## Dmel\CG13047 Cuticle protein 16.5, Drosophila melanogaster [Q9VV18]

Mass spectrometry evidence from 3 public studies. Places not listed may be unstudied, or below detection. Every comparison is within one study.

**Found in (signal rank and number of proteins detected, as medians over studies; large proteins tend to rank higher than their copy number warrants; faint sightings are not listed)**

trachea  no. 480 of 700 (1 study)

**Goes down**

indirect flight muscles of adult Drosophila melanogaster; salm knockdown vs wild type: 1.9x (n=2)
whole third instar Drosophila melanogaster larvae; heterozygous dilp1 mutation vs mtDNA mutator alone: 1.8x (n=4)